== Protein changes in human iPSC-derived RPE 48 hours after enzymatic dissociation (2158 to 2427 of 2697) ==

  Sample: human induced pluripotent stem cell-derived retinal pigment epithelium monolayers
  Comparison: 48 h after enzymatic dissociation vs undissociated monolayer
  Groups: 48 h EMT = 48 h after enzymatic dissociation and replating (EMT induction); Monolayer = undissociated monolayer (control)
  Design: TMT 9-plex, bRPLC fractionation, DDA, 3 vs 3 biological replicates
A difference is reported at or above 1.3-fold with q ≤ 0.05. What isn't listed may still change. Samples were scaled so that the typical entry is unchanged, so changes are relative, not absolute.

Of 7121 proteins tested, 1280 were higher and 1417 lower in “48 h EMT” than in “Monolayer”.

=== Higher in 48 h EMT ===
  RBMS1, RNA-binding motif, single-stranded-interacting protein 1	1.3x, 3/3 agree
  CRLF3, Cytokine receptor-like factor 3	1.3x, 3/3 agree
  RPS13, Small ribosomal subunit protein uS15	1.3x, 3/3 agree
  CHD1, Chromodomain-helicase-DNA-binding protein 1	1.3x, 3/3 agree
  SIRT1, NAD-dependent protein deacetylase sirtuin-1	1.3x, 3/3 agree
  PYROXD1, Pyridine nucleotide-disulfide oxidoreductase domain-containing protein 1	1.3x, 3/3 agree
  NME7, Nucleoside diphosphate kinase homolog 7	1.3x, 3/3 agree
  PANX1, Pannexin-1	1.3x, 3/3 agree
  RFC3, Replication factor C subunit 3	1.3x, 3/3 agree
  FRG1, Protein FRG1	1.3x, 3/3 agree
  ZC3HAV1, Zinc finger CCCH-type antiviral protein 1	1.3x, 3/3 agree
  TEAD1, Transcriptional enhancer factor TEF-1	1.3x, 3/3 agree
  TDP1, Tyrosyl-DNA phosphodiesterase 1	1.3x, 3/3 agree
  CALU, Calumenin	1.3x, 3/3 agree
  DSTN, Destrin	1.3x, 3/3 agree
  EXOSC4, Exosome complex component RRP41	1.3x, 3/3 agree
  MTMR6, Phosphatidylinositol-3,5-bisphosphate 3-phosphatase MTMR6	1.3x, 3/3 agree
  DPP9, Dipeptidyl peptidase 9	1.3x, 3/3 agree
  TMX3, Protein disulfide-isomerase TMX3	1.3x, 3/3 agree
  EIF3B, Eukaryotic translation initiation factor 3 subunit B	1.3x, 3/3 agree
  DCAF13, DDB1- and CUL4-associated factor 13	1.3x, 3/3 agree
  INTS14, Integrator complex subunit 14	1.3x, 3/3 agree
  PAF1, RNA polymerase II-associated factor 1 homolog	1.3x, 3/3 agree
  RACK1, Small ribosomal subunit protein RACK1	1.3x, 3/3 agree
  ARL2BP, ADP-ribosylation factor-like protein 2-binding protein	1.3x, 3/3 agree
  ASF1A, Histone chaperone ASF1A	1.3x, 3/3 agree
  STBD1, Starch-binding domain-containing protein 1	1.3x, 3/3 agree
  BRD2, Bromodomain-containing protein 2	1.3x, 3/3 agree
  NHERF2, Na(+)/H(+) exchange regulatory cofactor NHE-RF2	1.3x, 3/3 agree
  STAT1, Signal transducer and activator of transcription 1-alpha/beta	1.3x, 3/3 agree
  RFLNB, Refilin-B	1.3x, 3/3 agree
  POLR1F, DNA-directed RNA polymerase I subunit RPA43	1.3x, 3/3 agree
  TNPO3, Transportin-3	1.3x, 3/3 agree
  DIS3L, DIS3-like exonuclease 1	1.3x, 3/3 agree
  RETSAT, All-trans-retinol 13,14-reductase	1.3x, 3/3 agree
  FOXK2, Forkhead box protein K2	1.3x, 3/3 agree
  SYT1, Synaptotagmin-1	1.3x, 3/3 agree
  KIFBP, KIF-binding protein	1.3x, 3/3 agree
  PAICS, Bifunctional phosphoribosylaminoimidazole carboxylase/phosphoribosylaminoimidazole succinocarboxamide synthetase	1.3x, 3/3 agree
  MED25, Mediator of RNA polymerase II transcription subunit 25	1.3x, 3/3 agree
  CIR1, Corepressor interacting with RBPJ 1	1.3x, 3/3 agree
  FLNA, Filamin-A	1.3x, 3/3 agree
  BUD23, 18S rRNA (guanine-N(7))-methyltransferase	1.3x, 3/3 agree
  PELO, Protein pelota homolog	1.3x, 3/3 agree
  CHMP4B, Charged multivesicular body protein 4b	1.3x, 3/3 agree
  TTI1, TELO2-interacting protein 1 homolog	1.3x, 3/3 agree
  RFC2, Replication factor C subunit 2	1.3x, 3/3 agree
  PDRG1, p53 and DNA damage-regulated protein 1	1.3x, 3/3 agree
  SSH1, Protein phosphatase Slingshot homolog 1	1.3x, 3/3 agree
  MRPS31, Small ribosomal subunit protein mS31	1.3x, 3/3 agree
  FBXO22, F-box only protein 22	1.3x, 3/3 agree
  SGTA, Small glutamine-rich tetratricopeptide repeat-containing protein alpha	1.3x, 3/3 agree
  KRT18, Keratin, type I cytoskeletal 18	1.3x, 3/3 agree
  POLR1A, DNA-directed RNA polymerase I subunit RPA1	1.3x, 3/3 agree
  LSM12, Protein LSM12	1.3x, 3/3 agree
  DCUN1D5, DCN1-like protein 5	1.3x, 3/3 agree
  RBM17, Splicing factor 45	1.3x, 3/3 agree
  LARS1, Leucine--tRNA ligase, cytoplasmic	1.3x, 3/3 agree
  RSL24D1, Probable ribosome biogenesis protein RLP24	1.3x, 3/3 agree
  USP14, Ubiquitin carboxyl-terminal hydrolase 14	1.3x, 3/3 agree
  KCTD5, BTB/POZ domain-containing protein KCTD5	1.3x, 3/3 agree
  CDAN1, Codanin-1	1.3x, 3/3 agree
  LAS1L, Ribosomal biogenesis protein LAS1L	1.3x, 3/3 agree
  SBDS, Ribosome maturation protein SBDS	1.3x, 3/3 agree
  MNAT1, CDK-activating kinase assembly factor MAT1	1.3x, 3/3 agree
  SLIRP, SRA stem-loop-interacting RNA-binding protein, mitochondrial	1.3x, 3/3 agree
  TXLNA, Alpha-taxilin	1.3x, 3/3 agree
  CCND1, G1/S-specific cyclin-D1	1.3x, 3/3 agree
  MED1, Mediator of RNA polymerase II transcription subunit 1	1.3x, 3/3 agree
  CWF19L1, CWF19-like protein 1	1.3x, 3/3 agree
  CHKA, Choline kinase alpha	1.3x, 3/3 agree
  CUL4A, Cullin-4A	1.3x, 3/3 agree
  FBXL12, F-box/LRR-repeat protein 12	1.3x, 3/3 agree
  LRCH2, Leucine-rich repeat and calponin homology domain-containing protein 2	1.3x, 3/3 agree
  ALKBH3, Alpha-ketoglutarate-dependent dioxygenase alkB homolog 3	1.3x, 3/3 agree
  BSDC1, BSD domain-containing protein 1	1.3x, 3/3 agree
  CDK5RAP1, Mitochondrial tRNA methylthiotransferase CDK5RAP1	1.3x, 3/3 agree
  ADAM9, Disintegrin and metalloproteinase domain-containing protein 9	1.3x, 3/3 agree
  PDAP1, 28 kDa heat- and acid-stable phosphoprotein	1.3x, 3/3 agree
  UBAP1, Ubiquitin-associated protein 1	1.3x, 3/3 agree
  EIF3H, Eukaryotic translation initiation factor 3 subunit H	1.3x, 3/3 agree
  ERBIN, Erbin	1.3x, 3/3 agree
  EIF3J, Eukaryotic translation initiation factor 3 subunit J	1.3x, 3/3 agree
  PFDN5, Prefoldin subunit 5	1.3x, 3/3 agree
  VLDLR, Very low-density lipoprotein receptor	1.3x, 3/3 agree
  NID1, Nidogen-1	1.3x, 3/3 agree
  POLRMT, DNA-directed RNA polymerase, mitochondrial	1.3x, 3/3 agree
  C18orf21, UPF0711 protein C18orf21	1.3x, 3/3 agree
  PDLIM4, PDZ and LIM domain protein 4	1.3x, 3/3 agree
  BCL10, B-cell lymphoma/leukemia 10	1.3x, 3/3 agree
  CEP76, Centrosomal protein of 76 kDa	1.3x, 3/3 agree
  ADRM1, Proteasomal ubiquitin receptor ADRM1	1.3x, 3/3 agree
  KMT2A, Histone-lysine N-methyltransferase 2A	1.3x, 3/3 agree
  RPS9, Small ribosomal subunit protein uS4	1.3x, 3/3 agree
  UBE2L3, Ubiquitin-conjugating enzyme E2 L3	1.3x, 3/3 agree
  GPKOW, G-patch domain and KOW motifs-containing protein	1.3x, 3/3 agree
  SIK2, Serine/threonine-protein kinase SIK2	1.3x, 3/3 agree
  RPS18, Small ribosomal subunit protein uS13	1.3x, 3/3 agree
  TYW3, tRNA wybutosine-synthesizing protein 3 homolog	1.3x, 3/3 agree
  SZRD1, SUZ RNA-binding domain-containing	1.3x, 3/3 agree
  GTF2F1, General transcription factor IIF subunit 1	1.3x, 3/3 agree
  CD276, CD276 antigen	1.3x, 3/3 agree
  HDLBP, Vigilin	1.3x, 3/3 agree
  ANAPC7, Anaphase-promoting complex subunit 7	1.3x, 3/3 agree
  PUM1, Pumilio homolog 1	1.3x, 3/3 agree
  MED17, Mediator of RNA polymerase II transcription subunit 17	1.3x, 3/3 agree
  PTDSS1, Phosphatidylserine synthase 1	1.3x, 3/3 agree
  SP100, Nuclear autoantigen Sp-100	1.3x, 3/3 agree
  UXT, Protein UXT	1.3x, 3/3 agree
  PSMD2, 26S proteasome non-ATPase regulatory subunit 2	1.3x, 3/3 agree
  PAX6, Paired box protein Pax-6	1.3x, 3/3 agree
  SRRM2, Serine/arginine repetitive matrix protein 2	1.3x, 3/3 agree
  CMTR2, Cap-specific mRNA (nucleoside-2'-O-)-methyltransferase 2	1.3x, 3/3 agree
  ABTB3, Ankyrin repeat- and BTB/POZ domain-containing protein 3	1.3x, 3/3 agree
  DVL1/DVL1P1, Segment polarity protein dishevelled homolog DVL-1	1.3x, 3/3 agree
  DHX57, Putative ATP-dependent RNA helicase DHX57	1.3x, 3/3 agree
  SMCHD1, Structural maintenance of chromosomes flexible hinge domain-containing protein 1	1.3x, 3/3 agree
  RYR3, Ryanodine receptor 3	1.3x, 3/3 agree
  TCF12/TCF4, Transcription factor 12	1.3x, 3/3 agree
  KNOP1, Lysine-rich nucleolar protein 1	1.3x, 3/3 agree
  DDX5, Probable ATP-dependent RNA helicase DDX5	1.3x, 3/3 agree
  USP33, Ubiquitin carboxyl-terminal hydrolase 33	1.3x, 3/3 agree
  SDAD1, Protein SDA1 homolog	1.3x, 3/3 agree
  IDE, Insulin-degrading enzyme	1.3x, 3/3 agree
  MAP7D2, MAP7 domain-containing protein 2	1.3x, 3/3 agree
  CDC42EP1, Cdc42 effector protein 1	1.3x, 3/3 agree
  CBLL1, E3 ubiquitin-protein ligase Hakai	1.3x, 3/3 agree
  RCL1, RNA 3'-terminal phosphate cyclase-like protein	1.3x, 3/3 agree
  G3BP2, Ras GTPase-activating protein-binding protein 2	1.3x, 3/3 agree
  LPCAT1, Lysophosphatidylcholine acyltransferase 1	1.3x, 3/3 agree
  NDRG3, Protein NDRG3	1.3x, 3/3 agree
  SF3B4, Splicing factor 3B subunit 4	1.3x, 3/3 agree
  ZFP36L1, mRNA decay activator protein ZFP36L1	1.3x, 3/3 agree
  TRMT61A, tRNA (adenine(58)-N(1))-methyltransferase catalytic subunit TRMT61A	1.3x, 3/3 agree
  ATN1, Atrophin-1	1.3x, 3/3 agree

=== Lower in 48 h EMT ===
  GYS1, Glycogen [starch] synthase, muscle	1.4x, 3/3 agree
  OLFML3, Olfactomedin-like protein 3	1.4x, 3/3 agree
  PDHX, Pyruvate dehydrogenase protein X component, mitochondrial	1.4x, 3/3 agree
  TMEM205, Transmembrane protein 205	1.4x, 3/3 agree
  MPST, 3-mercaptopyruvate sulfurtransferase	1.4x, 3/3 agree
  APOO, MICOS complex subunit MIC26	1.4x, 3/3 agree
  TIMM8B, Mitochondrial import inner membrane translocase subunit Tim8 B	1.4x, 3/3 agree
  ATPAF2, ATP synthase mitochondrial F1 complex assembly factor 2	1.4x, 3/3 agree
  WASF3, Actin-binding protein WASF3	1.4x, 3/3 agree
  DNPH1, 5-hydroxymethyl-dUMP N-hydrolase	1.4x, 3/3 agree
  NADK2, NAD kinase 2, mitochondrial	1.4x, 3/3 agree
  TMEM201, Transmembrane protein 201	1.4x, 3/3 agree
  BDH1, D-beta-hydroxybutyrate dehydrogenase, mitochondrial	1.4x, 3/3 agree
  SERAC1, Protein SERAC1	1.4x, 3/3 agree
  KLHL22, Kelch-like protein 22	1.4x, 3/3 agree
  CHKB, Choline/ethanolamine kinase	1.4x, 3/3 agree
  PITPNA, Phosphatidylinositol transfer protein alpha isoform	1.4x, 3/3 agree
  SIDT2, SID1 transmembrane family member 2	1.4x, 3/3 agree
  BTN2A1, Butyrophilin subfamily 2 member A1	1.4x, 3/3 agree
  LAMTOR5, Ragulator complex protein LAMTOR5	1.4x, 3/3 agree
  PTPN13, Tyrosine-protein phosphatase non-receptor type 13	1.4x, 3/3 agree
  ANK2, Ankyrin-2	1.4x, 3/3 agree
  MCU, Calcium uniporter protein, mitochondrial	1.4x, 3/3 agree
  PACS2, Phosphofurin acidic cluster sorting protein 2	1.4x, 3/3 agree
  PPP1R3E, Protein phosphatase 1 regulatory subunit 3E	1.4x, 3/3 agree
  PCBD2, Pterin-4-alpha-carbinolamine dehydratase 2	1.4x, 3/3 agree
  INA, Alpha-internexin	1.4x, 3/3 agree
  SYP, Synaptophysin	1.4x, 3/3 agree
  PDK1, [Pyruvate dehydrogenase (acetyl-transferring)] kinase isozyme 1, mitochondrial	1.4x, 3/3 agree
  RDH13, Retinol dehydrogenase 13	1.4x, 3/3 agree
  NDUFC1, NADH dehydrogenase [ubiquinone] 1 subunit C1, mitochondrial	1.4x, 3/3 agree
  ATRNL1, Attractin-like protein 1	1.4x, 3/3 agree
  UNC13B, Protein unc-13 homolog B	1.4x, 3/3 agree
  HMGCL, Hydroxymethylglutaryl-CoA lyase, mitochondrial	1.4x, 3/3 agree
  MACROH2A2, Core histone macro-H2A.2	1.4x, 3/3 agree
  KDM4B, Lysine-specific demethylase 4B	1.4x, 3/3 agree
  COBL, Protein cordon-bleu	1.4x, 3/3 agree
  SLC30A9, Proton-coupled zinc antiporter SLC30A9, mitochondrial	1.4x, 3/3 agree
  UQCRC2, Cytochrome b-c1 complex subunit 2, mitochondrial	1.4x, 3/3 agree
  ETFB, Electron transfer flavoprotein subunit beta	1.4x, 3/3 agree
  PAM, Peptidyl-glycine alpha-amidating monooxygenase	1.4x, 3/3 agree
  POMGNT2, Protein O-linked-mannose beta-1,4-N-acetylglucosaminyltransferase 2	1.4x, 3/3 agree
  RHOT1, Mitochondrial Rho GTPase 1	1.4x, 3/3 agree
  VEPH1, Ventricular zone-expressed PH domain-containing protein homolog 1	1.4x, 3/3 agree
  FCSK, L-fucose kinase	1.4x, 3/3 agree
  DLST, Dihydrolipoyllysine-residue succinyltransferase component of 2-oxoglutarate dehydrogenase complex, mitochondrial	1.4x, 3/3 agree
  SEMA3D, Semaphorin-3D	1.4x, 3/3 agree
  DPY19L1, Protein C-mannosyl-transferase DPY19L1	1.4x, 3/3 agree
  IDH1, Isocitrate dehydrogenase [NADP] cytoplasmic	1.4x, 3/3 agree
  RARRES2, Retinoic acid receptor responder protein 2	1.4x, 3/3 agree
  RASGRF2, Ras-specific guanine nucleotide-releasing factor 2	1.4x, 3/3 agree
  TXNRD3, Thioredoxin reductase 3	1.4x, 3/3 agree
  RAB1A, Ras-related protein Rab-1A	1.4x, 3/3 agree
  SURF1, Surfeit locus protein 1	1.4x, 3/3 agree
  ACO1, Cytoplasmic aconitate hydratase	1.4x, 3/3 agree
  NDUFA5, NADH dehydrogenase [ubiquinone] 1 alpha subcomplex subunit 5	1.4x, 3/3 agree
  CCDC91, Coiled-coil domain-containing protein 91	1.4x, 3/3 agree
  PURG, Purine-rich element-binding protein gamma	1.4x, 3/3 agree
  ME3, NADP-dependent malic enzyme, mitochondrial	1.4x, 3/3 agree
  CAMSAP3, Calmodulin-regulated spectrin-associated protein 3	1.4x, 3/3 agree
  CCPG1, Cell cycle progression protein 1	1.4x, 3/3 agree
  TCTN3, Tectonic-3	1.4x, 3/3 agree
  ICAM1, Intercellular adhesion molecule 1	1.4x, 3/3 agree
  FIG4, Polyphosphoinositide phosphatase	1.4x, 3/3 agree
  RNF141, RING finger protein 141	1.4x, 3/3 agree
  RMDN3, Regulator of microtubule dynamics protein 3	1.4x, 3/3 agree
  PRPH, Peripherin	1.4x, 3/3 agree
  DPYSL5, Dihydropyrimidinase-related protein 5	1.4x, 3/3 agree
  NCK1, SH2/SH3 adapter protein NCK1	1.4x, 3/3 agree
  BIN1, Myc box-dependent-interacting protein 1	1.4x, 3/3 agree
  CHID1, Chitinase domain-containing protein 1	1.4x, 3/3 agree
  MLEC, Malectin	1.4x, 3/3 agree
  SUCLG1, Succinate--CoA ligase [ADP/GDP-forming] subunit alpha, mitochondrial	1.4x, 3/3 agree
  ALG6, Dolichyl pyrophosphate Man9GlcNAc2 alpha-1,3-glucosyltransferase	1.4x, 3/3 agree
  HTRA2, Serine protease HTRA2, mitochondrial	1.4x, 3/3 agree
  ATP5PO, ATP synthase peripheral stalk subunit OSCP, mitochondrial	1.4x, 3/3 agree
  SUCLG2, Succinate--CoA ligase [GDP-forming] subunit beta, mitochondrial	1.4x, 3/3 agree
  TOM1, Target of Myb1 membrane trafficking protein	1.4x, 3/3 agree
  NDUFS4, NADH dehydrogenase [ubiquinone] iron-sulfur protein 4, mitochondrial	1.4x, 3/3 agree
  UQCRC1, Cytochrome b-c1 complex subunit 1, mitochondrial	1.4x, 3/3 agree
  COX6B1, Cytochrome c oxidase subunit 6B1	1.4x, 3/3 agree
  RBM4B, RNA-binding protein 4B	1.4x, 3/3 agree
  CALR, Calreticulin	1.4x, 3/3 agree
  COMT, Catechol O-methyltransferase	1.4x, 3/3 agree
  TSTD1, Thiosulfate:glutathione sulfurtransferase	1.4x, 3/3 agree
  CLCN3, H(+)/Cl(-) exchange transporter 3	1.4x, 3/3 agree
  ATP5F1D, ATP synthase F(1) complex subunit delta, mitochondrial	1.4x, 3/3 agree
  FGD4, FYVE, RhoGEF and PH domain-containing protein 4	1.4x, 3/3 agree
  HSD17B11, Estradiol 17-beta-dehydrogenase 11	1.4x, 3/3 agree
  TKFC, Triokinase/FMN cyclase	1.4x, 3/3 agree
  PARS2, Probable proline--tRNA ligase, mitochondrial	1.4x, 3/3 agree
  ERLEC1, Endoplasmic reticulum lectin 1	1.4x, 3/3 agree
  SIRT2, NAD-dependent protein deacetylase sirtuin-2	1.4x, 3/3 agree
  GNB4, Guanine nucleotide-binding protein subunit beta-4	1.4x, 3/3 agree
  PROS1, Vitamin K-dependent protein S	1.4x, 3/3 agree
  WDR24, GATOR2 complex protein WDR24	1.4x, 3/3 agree
  ANGPTL4, Angiopoietin-related protein 4	1.4x, 3/3 agree
  GMPR2, GMP reductase 2	1.4x, 3/3 agree
  NDUFAF4, NADH dehydrogenase [ubiquinone] 1 alpha subcomplex assembly factor 4	1.4x, 3/3 agree
  CLCN5, H(+)/Cl(-) exchange transporter 5	1.4x, 3/3 agree
  SPRYD4, SPRY domain-containing protein 4	1.4x, 3/3 agree
  ENDOD1, Endonuclease domain-containing 1 protein	1.4x, 3/3 agree
  SARM1, NAD(+) hydrolase SARM1	1.4x, 3/3 agree
  KATNIP, Katanin-interacting protein	1.4x, 3/3 agree
  RUSF1, RUS family member 1	1.4x, 3/3 agree
  SIRT3, NAD-dependent protein deacetylase sirtuin-3, mitochondrial	1.4x, 3/3 agree
  HECTD4, Probable E3 ubiquitin-protein ligase HECTD4	1.4x, 3/3 agree
  TMX4, Thioredoxin-related transmembrane protein 4	1.3x, 3/3 agree
  P4HA2, Prolyl 4-hydroxylase subunit alpha-2	1.3x, 3/3 agree
  NDUFA9, NADH dehydrogenase [ubiquinone] 1 alpha subcomplex subunit 9, mitochondrial	1.3x, 3/3 agree
  TJAP1, Tight junction-associated protein 1	1.3x, 3/3 agree
  NDUFA13, NADH dehydrogenase [ubiquinone] 1 alpha subcomplex subunit 13	1.3x, 3/3 agree
  HAGH, Hydroxyacylglutathione hydrolase, mitochondrial	1.3x, 3/3 agree
  MREG, Melanoregulin	1.3x, 3/3 agree
  ACAD10, Acyl-CoA dehydrogenase family member 10	1.3x, 3/3 agree
  NDUFS5, NADH dehydrogenase [ubiquinone] iron-sulfur protein 5	1.3x, 3/3 agree
  CYCS, Cytochrome c	1.3x, 3/3 agree
  VWA5A, von Willebrand factor A domain-containing protein 5A	1.3x, 3/3 agree
  HIBCH, 3-hydroxyisobutyryl-CoA hydrolase, mitochondrial	1.3x, 3/3 agree
  DHRSX, Polyprenol dehydrogenase	1.3x, 3/3 agree
  EBAG9, Receptor-binding cancer antigen expressed on SiSo cells	1.3x, 3/3 agree
  GPX1, Glutathione peroxidase 1	1.3x, 3/3 agree
  KYAT3, Kynurenine--oxoglutarate transaminase 3	1.3x, 3/3 agree
  CSTB, Cystatin-B	1.3x, 3/3 agree
  TMED4, Transmembrane emp24 domain-containing protein 4	1.3x, 3/3 agree
  TTC7A, Tetratricopeptide repeat protein 7A	1.3x, 3/3 agree
  H2AC21, Histone H2A type 2-B	1.3x, 3/3 agree
  CD47, Leukocyte surface antigen CD47	1.3x, 3/3 agree
  PCDHGB6/PCDHGB7, Protocadherin gamma-B6	1.3x, 3/3 agree
  THNSL1, Threonine synthase-like 1	1.3x, 3/3 agree
  PACSIN1, Protein kinase C and casein kinase substrate in neurons protein 1	1.3x, 3/3 agree
  ATP7A, Copper-transporting ATPase 1	1.3x, 3/3 agree
  SOX4/SOX12, Transcription factor SOX-4	1.3x, 3/3 agree
  SLC27A3, Long-chain fatty acid transport protein 3	1.3x, 3/3 agree
  H4C1, Histone H4	1.3x, 3/3 agree